## Dysferlin knockout versus wild-type mouse left ventricular cardiomyocytes after transverse aortic constriction

Dysferlin is a tail-anchored membrane protein with several Ca2+-binding C2 domains, known for roles in membrane fusion and repair, and in cardiomyocytes it sits near the transverse-axial tubule network. Transverse aortic constriction surgically narrows the aorta, imposing pressure overload that drives left ventricular hypertrophy. Left ventricular cardiomyocytes were isolated from Dysferlin knockout and wild-type mice after constriction, and their whole-cell proteomes were compared.

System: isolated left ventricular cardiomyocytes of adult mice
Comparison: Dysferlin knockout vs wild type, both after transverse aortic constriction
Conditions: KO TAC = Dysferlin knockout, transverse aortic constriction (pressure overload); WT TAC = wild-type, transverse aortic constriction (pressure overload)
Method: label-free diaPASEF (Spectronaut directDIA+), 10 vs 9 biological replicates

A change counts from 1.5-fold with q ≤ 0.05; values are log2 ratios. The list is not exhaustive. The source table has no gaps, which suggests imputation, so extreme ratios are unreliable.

Of 5488 proteins tested, 4 were higher and 4 lower in “KO TAC” than in “WT TAC”.

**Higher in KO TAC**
id	protein name	log2 fold change	same direction in	q
Tubb2a	Tubulin beta-2A chain	+0.8	10/10	0.01
E0CYV9	Uncharacterized protein C4orf54 homolog	+0.7	10/10	0.05
Plcg2	1-phosphatidylinositol 4,5-bisphosphate phosphodiesterase gamma-2	+0.6	10/10	0.03
Myh14	Myosin-14	+0.6	10/10	0.04

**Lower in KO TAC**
gene name	description	log2 fold change	same direction in	q
Dysf	Dysferlin	-2.5	10/10	4e-06
Hspa1b/Hspa1a	Heat shock 70 kDa protein 1B	-1.3	10/10	0.001
Hsph1	Heat shock protein 105 kDa	-1.1	10/10	0.03
Eif1	Eukaryotic translation initiation factor 1	-0.7	10/10	0.04

Dysferlin itself is the strongest decrease, confirming the knockout, although a low residual signal is still measured. The stress-inducible chaperones Hsp70 (Hspa1a/Hspa1b) and Hsp105 (Hsph1) are also lower in the knockout, in line with a weaker stress response in hearts that undergo less hypertrophy. The other changes that pass the test, such as the rises of Tubb2a, Plcg2 and Myh14 and the fall of Eif1, are all below two-fold.